== Metabolites identified in mouse large intestine tissue from uninfected controls in a Chagas disease study ==

Large intestine tissue was collected from uninfected control mice in a study of Chagas disease, caused by the parasite Trypanosoma cruzi, which can persist in the digestive tract. Controls were sampled at 12 and 89 days, matching the early and chronic time points of the infected animals. Extracts were analysed by reverse-phase LC-MS/MS in positive ion mode, with compounds named by spectral library matching.

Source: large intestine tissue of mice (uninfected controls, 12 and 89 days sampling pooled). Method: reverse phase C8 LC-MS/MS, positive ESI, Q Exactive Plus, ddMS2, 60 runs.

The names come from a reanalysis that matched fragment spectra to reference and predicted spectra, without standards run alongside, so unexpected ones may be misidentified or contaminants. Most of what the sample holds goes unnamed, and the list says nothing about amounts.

compound,runs_found_in
Arginine,60/60
Glycerophosphocholine,60/60
Methionine,60/60
Tryptophan,60/60
Glutamic acid,59/60
Spermine,56/60
Pantothenic acid,48/60
Spermidine,48/60
Lumichrome,43/60
CAR 2:0,42/60
Taurine,40/60
Riboflavin,23/60
N6-Succinyladenosine,19/60
S-Adenosylmethionine,17/60
Histidine,11/60
Serylphenylalanine,10/60
Creatine,3/60
N1-Acetylspermidine,3/60

Besides common amino acids and glycerophosphocholine, the polyamines spermine and spermidine were identified in most runs, consistent with the high polyamine content of the rapidly renewing intestinal lining. Riboflavin and its breakdown product lumichrome both appear, as do taurine, S-adenosylmethionine and acetylcarnitine (CAR 2:0).